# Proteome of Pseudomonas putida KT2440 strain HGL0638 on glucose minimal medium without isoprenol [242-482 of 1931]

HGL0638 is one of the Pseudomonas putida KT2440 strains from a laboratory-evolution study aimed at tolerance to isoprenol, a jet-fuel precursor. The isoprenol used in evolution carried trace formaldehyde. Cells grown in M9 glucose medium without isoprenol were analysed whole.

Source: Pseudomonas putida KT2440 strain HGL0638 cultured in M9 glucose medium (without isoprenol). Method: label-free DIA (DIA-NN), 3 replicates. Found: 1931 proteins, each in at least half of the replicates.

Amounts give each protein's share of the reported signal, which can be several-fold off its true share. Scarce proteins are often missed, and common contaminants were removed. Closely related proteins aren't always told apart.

gene name	name	share (%)	found in
bktB	Beta-ketothiolase BktB	0.096	3/3
mreB	Cell shape-determining protein MreB	0.096	3/3
PP_1157	Acetolactate synthase	0.096	3/3
fabV	Enoyl-[acyl-carrier-protein] reductase [NADH]	0.095	3/3
leuD	3-isopropylmalate dehydratase small subunit	0.095	3/3
grpE	Protein GrpE	0.095	3/3
bamB	Outer membrane protein assembly factor BamB	0.094	3/3
PP_0680	endopeptidase La	0.093	3/3
der	GTPase Der	0.093	3/3
nusG	Transcription termination/antitermination protein NusG	0.092	3/3
tufA	Elongation factor Tu-A	0.092	3/3
atpH	ATP synthase subunit delta	0.092	3/3
serB	Phosphoserine phosphatase	0.092	3/3
fliY	Periplasmic cystine-binding protein	0.091	3/3
PP_0985		0.091	3/3
frr	Ribosome-recycling factor	0.09	3/3
nrdB	Ribonucleoside-diphosphate reductase subunit beta	0.09	3/3
gltX	Glutamate--tRNA ligase	0.089	3/3
iscS	Cysteine desulfurase IscS	0.088	3/3
cysD	Sulfate adenylyltransferase subunit 2	0.087	3/3
tpx	Thiol peroxidase	0.087	3/3
gatB	Aspartyl/glutamyl-tRNA(Asn/Gln) amidotransferase subunit B	0.086	3/3
secD	Protein translocase subunit SecD	0.086	3/3
infC	Translation initiation factor IF-3	0.085	3/3
ftsH	ATP-dependent zinc metalloprotease FtsH	0.085	3/3
dacA	serine-type D-Ala-D-Ala carboxypeptidase	0.085	3/3
dksA	RNA polymerase-binding transcription factor DksA	0.084	3/3
fabB	3-oxoacyl-[acyl-carrier-protein] synthase 1	0.083	3/3
murA	UDP-N-acetylglucosamine 1-carboxyvinyltransferase	0.083	3/3
pyrC	Dihydroorotase	0.082	3/3
opgG	Glucans biosynthesis protein G	0.082	3/3
ppiB	Peptidyl-prolyl cis-trans isomerase	0.082	3/3
gatA	Glutamyl-tRNA(Gln) amidotransferase subunit A	0.082	3/3
surA	Chaperone SurA	0.082	3/3
artJ	L-arginine ABC transporter-periplasmic binding subunit	0.081	3/3
thiC	Phosphomethylpyrimidine synthase	0.081	3/3
cyoA	Ubiquinol oxidase subunit 2	0.081	3/3
PP_4260	FixH family protein	0.08	3/3
ispG	4-hydroxy-3-methylbut-2-en-1-yl diphosphate synthase (flavodoxin)	0.08	3/3
dnaN	Beta sliding clamp	0.079	3/3
petC	Ubiquinol--cytochrome c reductase, cytochrome c1	0.079	3/3
ompH		0.079	3/3
rpmF	Large ribosomal subunit protein bL32	0.079	3/3
dapA	4-hydroxy-tetrahydrodipicolinate synthase	0.079	3/3
rhlE	ATP-dependent RNA helicase RhlE	0.078	3/3
alaC	Aminotransferase	0.078	3/3
pgm	Phosphoglucomutase	0.078	3/3
ftsA	Cell division protein FtsA	0.077	3/3
pyrB	Aspartate carbamoyltransferase catalytic subunit	0.076	3/3
fadB	Fatty acid oxidation complex subunit alpha	0.076	3/3
pgi2	Glucose-6-phosphate isomerase 2	0.076	3/3
purT	Formate-dependent phosphoribosylglycinamide formyltransferase	0.075	3/3
accA	Acetyl-coenzyme A carboxylase carboxyl transferase subunit alpha	0.075	3/3
PP_2310	Methyl-accepting chemotaxis transducer	0.075	3/3
prc	Tail-specific protease prc	0.075	3/3
rpmA	Large ribosomal subunit protein bL27	0.074	3/3
suhB	Inositol-1-monophosphatase	0.074	3/3
purM	Phosphoribosylformylglycinamidine cyclo-ligase	0.073	3/3
trpA	Tryptophan synthase alpha chain	0.073	3/3
gnuK	Gluconokinase	0.073	3/3
PP_4684	Aminoglycoside phosphotransferase domain-containing protein	0.073	3/3
lon-1		0.073	3/3
ilvN		0.072	3/3
trpS	Tryptophan--tRNA ligase	0.072	3/3
PP_3383	Gluconate 2-dehydrogenase flavoprotein subunit	0.072	3/3
plpB	NLPA lipoprotein	0.072	3/3
secB	Protein-export protein SecB	0.072	3/3
folD2	Bifunctional protein FolD 2	0.072	3/3
argB	Acetylglutamate kinase	0.071	3/3
PP_4588	Oxidoreductase (Nitroreductase family)	0.071	3/3
cysH	Adenosine 5'-phosphosulfate reductase	0.07	3/3
aroA	3-phosphoshikimate 1-carboxyvinyltransferase	0.07	3/3
topA	DNA topoisomerase 1	0.07	3/3
serC	Phosphoserine aminotransferase	0.069	3/3
minD	Septum site-determining protein MinD	0.069	3/3
ssuD	Alkanesulfonate monooxygenase	0.069	3/3
PP_1325	Lipoprotein	0.069	3/3
ispB	Octaprenyl diphosphate synthase	0.069	3/3
oprQ	Outer-membrane porin D	0.069	3/3
hisC	Histidinol-phosphate aminotransferase	0.069	3/3
rapA	RNA polymerase-associated protein RapA	0.068	3/3
fur	Ferric uptake regulation protein	0.068	3/3
PP_1238	Lipoprotein	0.068	3/3
speA	Biosynthetic arginine decarboxylase	0.068	3/3
pmbA	Regulatory protease	0.068	3/3
ppk	Polyphosphate kinase	0.068	3/3
PP_4203	Electron transfer flavoprotein-ubiquinone oxidoreductase	0.067	3/3
rpsO	Small ribosomal subunit protein uS15	0.067	3/3
PP_5392	Beta-propeller fold lactonase family protein	0.067	3/3
fbp	Fructose-1,6-bisphosphatase class 1	0.067	3/3
PP_4944	Carbamoyltransferase	0.067	3/3
rpmG	Large ribosomal subunit protein bL33	0.067	3/3
cheW		0.066	3/3
atpC	ATP synthase epsilon chain	0.066	3/3
cyoB	Cytochrome bo(3) ubiquinol oxidase subunit 1	0.065	3/3
hflC	Protein HflC	0.064	3/3
dapD	2,3,4,5-tetrahydropyridine-2,6-dicarboxylate N-succinyltransferase	0.063	3/3
accB	Biotin carboxyl carrier protein of acetyl-CoA carboxylase	0.063	3/3
gcvP1	Glycine dehydrogenase (decarboxylating) 1	0.063	3/3
aldB-I	Aldehyde dehydrogenase	0.062	3/3
PP_5077	SPOR domain-containing protein	0.062	3/3
PP_1780	Mannosyltransferase	0.062	3/3
PP_5304	Lipoprotein	0.061	3/3
PP_0753	Lipoprotein	0.061	3/3
PP_2304	Periplasmic chaperone PpiD	0.061	3/3
clpP	ATP-dependent Clp protease proteolytic subunit	0.061	3/3
bamA	Outer membrane protein assembly factor BamA	0.061	3/3
aroF-I	Phospho-2-dehydro-3-deoxyheptonate aldolase	0.061	3/3
purC	Phosphoribosylaminoimidazole-succinocarboxamide synthase	0.061	3/3
PP_3593	Amino acid ABC transporter, periplasmic binding protein	0.061	3/3
ychF	Ribosome-binding ATPase YchF	0.06	3/3
dcd	dCTP deaminase	0.06	3/3
ppx	Exopolyphosphatase	0.06	3/3
metK	S-adenosylmethionine synthase	0.06	3/3
hupN	DNA-binding protein HU, form N	0.059	3/3
PP_1430	Probable periplasmic serine endoprotease DegP-like	0.059	3/3
ppiC-II	Peptidyl-prolyl cis-trans isomerase C (Rotamase C)	0.059	3/3
acnA-II	aconitate hydratase	0.059	3/3
upp	Uracil phosphoribosyltransferase	0.058	3/3
lepA	Elongation factor 4	0.058	3/3
galU	UTP--glucose-1-phosphate uridylyltransferase	0.058	3/3
PP_4798	Membrane-bound lytic murein transglycosylase	0.058	3/3
proA	Gamma-glutamyl phosphate reductase	0.057	3/3
glyQ	Glycine--tRNA ligase alpha subunit	0.056	3/3
qor-I	NADPH:quinone reductase	0.056	3/3
PP_4867	Branched-chain amino acid ABC transporter, periplasmic amino acid-binding protein (BraC-like)	0.056	3/3
secY	Protein translocase subunit SecY	0.056	3/3
pheS	Phenylalanine--tRNA ligase alpha subunit	0.056	3/3
pepN	Aminopeptidase N	0.056	3/3
amn	AMP nucleosidase	0.056	3/3
lpxC	UDP-3-O-acyl-N-acetylglucosamine deacetylase	0.056	3/3
cheA	Chemotaxis protein CheA	0.055	3/3
petA	Ubiquinol-cytochrome c reductase iron-sulfur subunit	0.054	3/3
hisZ	ATP phosphoribosyltransferase regulatory subunit	0.054	3/3
icd	Isocitrate dehydrogenase [NADP]	0.054	3/3
dapB	4-hydroxy-tetrahydrodipicolinate reductase	0.054	3/3
hisA	1-(5-phosphoribosyl)-5-[(5-phosphoribosylamino)methylideneamino] imidazole-4-carboxamide isomerase	0.054	3/3
yeaG	Protein kinase	0.053	3/3
greA	Transcription elongation factor GreA	0.053	3/3
speC	ornithine decarboxylase	0.053	3/3
srmB	ATP-dependent DEAD-box RNA helicase require for 50S ribosomal subunit biogenesis	0.053	3/3
cobW	Protein CobW	0.053	3/3
hscA	Chaperone protein HscA homolog	0.053	3/3
metZ	O-succinylhomoserine sulfhydrylase	0.053	3/3
obg	GTPase Obg	0.052	3/3
PP_3775	Sarcosine oxidase	0.052	2/3
parC	DNA topoisomerase 4 subunit A	0.052	3/3
PP_2673	Pentapeptide repeat family protein	0.052	3/3
proB	Glutamate 5-kinase	0.052	3/3
ppnP	Pyrimidine/purine nucleoside phosphorylase	0.052	3/3
fadD		0.052	3/3
rpe	Ribulose-phosphate 3-epimerase	0.052	3/3
hisG	ATP phosphoribosyltransferase	0.052	3/3
mfd	Transcription-repair-coupling factor	0.052	3/3
glnS	Glutamine--tRNA ligase	0.052	3/3
recA	Protein RecA	0.052	3/3
ubiG	Ubiquinone biosynthesis O-methyltransferase	0.052	3/3
scpC	Propionyl-CoA:succinate CoA transferase	0.051	3/3
ffh	Signal recognition particle protein	0.051	3/3
hemB	Delta-aminolevulinic acid dehydratase	0.051	3/3
PP_0913	Imelysin-like domain-containing protein	0.051	3/3
metH	Methionine synthase	0.05	3/3
argJ	Arginine biosynthesis bifunctional protein ArgJ	0.05	3/3
fklB-I	Peptidyl-prolyl cis-trans isomerase	0.05	3/3
PP_4259	Iron-sulfur cluster-binding protein	0.05	3/3
nuoB	NADH-quinone oxidoreductase subunit B	0.049	3/3
ptsP	phosphoenolpyruvate--protein phosphotransferase	0.049	3/3
amgK	N-acetylmuramate/N-acetylglucosamine kinase	0.049	3/3
aroB	3-dehydroquinate synthase	0.049	3/3
coaD	Phosphopantetheine adenylyltransferase	0.049	3/3
argF	Ornithine carbamoyltransferase	0.048	3/3
cysS	Cysteine--tRNA ligase	0.048	3/3
PP_0287	AsmA domain-containing protein	0.048	3/3
PP_0018	TIGR04255 family protein	0.048	3/3
nadC	Probable nicotinate-nucleotide pyrophosphorylase [carboxylating]	0.048	3/3
PP_5024	Amino acid ABC transporter, periplasmic amino acid-binding protein	0.048	3/3
dppA-IV	Periplasmic dipeptide transport protein	0.048	3/3
braF		0.048	3/3
bfr		0.047	3/3
nadE	NH(3)-dependent NAD(+) synthetase	0.047	3/3
aspA	Aspartate ammonia-lyase	0.047	3/3
hslO	33 kDa chaperonin	0.047	3/3
gshB	Glutathione synthetase	0.047	3/3
ycgR	Flagellar brake protein YcgR	0.047	3/3
PP_1776	Alginate biosynthesis protein AlgA	0.047	3/3
PP_2648	Universal stress protein family	0.047	3/3
pyrH	Uridylate kinase	0.047	3/3
map	Methionine aminopeptidase	0.047	3/3
hemL	Glutamate-1-semialdehyde 2,1-aminomutase	0.046	3/3
hflK	Protein HflK	0.046	3/3
PP_1786	Glycosyl transferase	0.046	3/3
PP_3382	Gluconate 2-dehydrogenase cytochrome c subunit	0.046	3/3
glmM	Phosphoglucosamine mutase	0.046	3/3
PP_5112	Processin peptidase	0.046	3/3
dapC	N-succinyl-L,L-diaminopimelate aminotransferase alternative	0.046	3/3
rmlB		0.046	3/3
yfgD	Arsenate reductase	0.046	3/3
fklB-II	Peptidyl-prolyl cis-trans isomerase	0.045	3/3
relA	GTP pyrophosphokinase	0.045	3/3
lysA-II	Diaminopimelate decarboxylase	0.045	3/3
astB	N-succinylarginine dihydrolase	0.045	3/3
trx-1		0.045	3/3
oprH	Outer membrane protein H1	0.045	3/3
nspC	Carboxynorspermidine/carboxyspermidine decarboxylase	0.045	3/3
glk	Glucokinase	0.045	3/3
putA	Bifunctional protein PutA	0.045	3/3
potG		0.045	3/3
PP_0750	Aminopeptidase	0.044	3/3
uup	ATP-binding protein Uup	0.044	3/3
argA	Amino-acid acetyltransferase	0.043	3/3
PP_1787	Tetratricopeptide repeat protein	0.043	3/3
PP_2187	Universal stress protein family	0.043	3/3
PP_4981	UPF0312 protein PP_4981	0.043	3/3
murC	UDP-N-acetylmuramate--L-alanine ligase	0.043	3/3
regA	Photosynthetic apparatus regulatory protein RegA	0.043	3/3
PP_2320	L,D-TPase catalytic domain-containing protein	0.042	3/3
sseA	3-mercaptopyruvate sulfurtransferase	0.042	3/3
mutS	DNA mismatch repair protein MutS	0.042	3/3
fleQ	Transcriptional regulator FleQ	0.041	3/3
trxB	Thioredoxin reductase	0.041	3/3
astD	N-succinylglutamate 5-semialdehyde dehydrogenase	0.041	3/3
PP_3384	Gluconate 2-dehydrogenase gamma subunit	0.041	3/3
lptE	LPS-assembly lipoprotein LptE	0.041	3/3
ubiE	Ubiquinone/menaquinone biosynthesis C-methyltransferase UbiE	0.041	3/3
dppA		0.041	3/3
thiO	Glycine oxidase	0.041	3/3
glnE	Bifunctional glutamine synthetase adenylyltransferase/adenylyl-removing enzyme	0.041	3/3
purU-II	Formyltetrahydrofolate deformylase	0.041	3/3
slyB	Outer membrane lipoprotein	0.041	3/3
tas	Protein tas	0.041	3/3
PP_0129	diguanylate cyclase	0.041	3/3
PP_4506	Putative NAD(P)H nitroreductase	0.04	3/3
polA	DNA polymerase I	0.04	3/3
fabD	Malonyl CoA-acyl carrier protein transacylase	0.04	3/3
PP_3496	Endoribonuclease L-PSP	0.04	3/3
zipA	Cell division protein ZipA	0.04	3/3
PP_1389	Oxaloacetate decarboxylase	0.04	3/3
PP_2132	Universal stress protein	0.039	3/3
thiG	Thiazole synthase	0.039	3/3
PP_4545	Beta-ketodecanoyl-(Acyl-carrier-protein) synthase	0.039	3/3
ftsY	Signal recognition particle receptor FtsY	0.039	3/3